**Heterogeneous nuclear ribonucleoprotein U (hnrnpub), Danio rerio**

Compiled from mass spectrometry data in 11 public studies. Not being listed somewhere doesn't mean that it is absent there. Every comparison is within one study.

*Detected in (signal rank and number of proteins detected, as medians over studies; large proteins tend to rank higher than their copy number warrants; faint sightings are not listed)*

PAC2 cells [rank 340 of 6400 (1 study)]
larva [rank 170 of 1300 (1 study)]
larval trunk [rank 850 of 5700 (1 study)]
liver [rank 870 of 5200 (1 study)]
testis [rank 420 of 1100 (1 study)]
atrium [rank 940 of 5300 (1 study)]
endothelial cells [rank 580 of 2000 (1 study)]
ventricle [rank 1000 of 5000 (1 study)]
sperm [rank 1100 of 4700 (1 study)]
eye [rank 1300 of 2700 (1 study)]
embryo [rank 1500 of 2700 (2 studies, 610 to 2400)]